# Flagellar associated protein (FAP35) in Chlamydomonas reinhardtii [A8J8I8]

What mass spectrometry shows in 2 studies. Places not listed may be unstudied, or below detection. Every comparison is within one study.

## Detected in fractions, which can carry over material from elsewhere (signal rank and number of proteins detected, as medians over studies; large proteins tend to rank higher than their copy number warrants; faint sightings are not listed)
cilia — rank 230 of 940 (1 study)

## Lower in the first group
0.2 M NaCl for 18 h vs time-matched control without added NaCl, in cultures of Chlamydomonas reinhardtii low-starch strain CC-4325 sta1-1 grown in TAP medium: 1.9x (n=2)
0.2 M NaCl for 18 h vs onset of NaCl stress (0 h), in cultures of Chlamydomonas reinhardtii low-starch strain CC-4325 sta1-1 grown in TAP medium: 1.7x (n=2)